**Macaca mulatta EPB41L3 Erythrocyte membrane protein band 4.1 like 3**

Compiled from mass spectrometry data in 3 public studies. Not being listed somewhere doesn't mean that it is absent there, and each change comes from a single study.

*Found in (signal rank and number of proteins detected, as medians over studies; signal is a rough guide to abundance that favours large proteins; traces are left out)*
- supramarginal gyrus | no. 250 of 6200 (1 study)
- hypothalamus | no. 280 of 6100 (1 study)
- superior temporal gyrus | no. 300 of 6000 (1 study)
- hippocampus | no. 410 of 5800 (1 study)
- entorhinal cortex | no. 230 of 1300 (1 study)
- kidney | no. 500 of 5900 (1 study)
- primary visual cortex | no. 230 of 1200 (1 study)
- dorsolateral prefrontal cortex | no. 220 of 1100 (1 study)
- frontal pole | no. 590 of 6000 (1 study)
- adrenal gland | no. 980 of 7100 (1 study)
- duodenum | no. 1200 of 5900 (1 study)
- ileocecum | no. 1300 of 5300 (1 study)
- cecum | no. 1700 of 6500 (1 study)
- uterus | no. 1500 of 4800 (1 study)
- lung | no. 1700 of 6200 (1 study)
- heart | no. 1300 of 3300 (1 study)
- pituitary gland | no. 2100 of 7200 (1 study)
- thyroid gland | no. 2000 of 5000 (1 study)
- skin of back | no. 2000 of 5300 (1 study)
- ovary | no. 1900 of 4400 (1 study)
- carotid artery | no. 1900 of 4500 (1 study)
- facial skin | no. 1800 of 3400 (1 study)
- thymus | no. 2700 of 6800 (1 study)
- aortic arch | no. 2300 of 4800 (1 study)
- stomach | no. 3000 of 6600 (1 study)
- femoral vein | no. 2200 of 3300 (1 study)
- spleen | no. 3300 of 6400 (1 study)
- fallopian tube | no. 3600 of 6400 (1 study)

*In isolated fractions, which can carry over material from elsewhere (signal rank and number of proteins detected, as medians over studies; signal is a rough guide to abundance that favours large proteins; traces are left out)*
- prefrontal cortex, heat-stable fraction | no. 56 of 1200 (1 study)